T20B12.7 (Anamorsin homolog) in Caenorhabditis elegans

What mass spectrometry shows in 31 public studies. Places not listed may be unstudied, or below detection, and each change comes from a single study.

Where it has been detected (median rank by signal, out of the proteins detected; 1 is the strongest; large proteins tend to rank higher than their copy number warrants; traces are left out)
  young adult: no. 530 of 4900 (3 studies, 530 to 2000)
  whole body: no. 660 of 5100 (8 studies, middle half 620 to 830)
  whole worm: no. 360 of 1400 (1 study)
  whole organism: no. 670 of 4100 (6 studies, 130 to 1700)
  whole animal: no. 790 of 4700 (4 studies, 670 to 1300)
  embryo: no. 550 of 1900 (1 study)
  L4 larva: no. 820 of 3800 (2 studies, 640 to 1000)
  larva: no. 880 of 3300 (1 study)
  dauer larva: no. 870 of 3100 (1 study)
  adult worm: no. 830 of 2100 (1 study)
  gonad: no. 1400 of 2500 (1 study)
  gravid adult: no. 1700 of 3400 (1 study)
  intestine: no. 1500 of 2200 (1 study)

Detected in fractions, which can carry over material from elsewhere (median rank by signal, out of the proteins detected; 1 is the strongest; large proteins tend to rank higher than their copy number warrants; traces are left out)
  L4 larva, mitochondria: no. 690 of 5900 (1 study)
  whole-animal lysate, soluble fraction: no. 720 of 4000 (1 study)

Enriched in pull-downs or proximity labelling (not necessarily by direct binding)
  MSTR-1::TurboID pull-down vs wild-type N2 (no TurboID), in streptavidin pull-downs from L4-stage Caenorhabditis elegans worms grown on OP50 with biotin at 25 C: quantified only in MSTR-1 TurboID (n=3)
  GCN-1 pull-down vs N2 control, in GFP-Trap pull-downs from Caenorhabditis elegans: 2x (n=3)